== Glucose-6-phosphate isomerase (GPI) in Felis catus ==

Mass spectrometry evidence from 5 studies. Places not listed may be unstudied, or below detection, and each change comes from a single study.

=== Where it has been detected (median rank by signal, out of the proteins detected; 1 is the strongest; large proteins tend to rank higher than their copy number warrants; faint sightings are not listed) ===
- skeletal muscle | #33 of 2100 (1 study)
- renal medulla | #130 of 2400 (1 study)
- brain | #110 of 1300 (1 study)
- renal cortex | #210 of 2600 (1 study)
- heart | #110 of 530 (1 study)
- oocytes | #360 of 3200 (1 study)
- connective tissue | #680 of 1800 (1 study)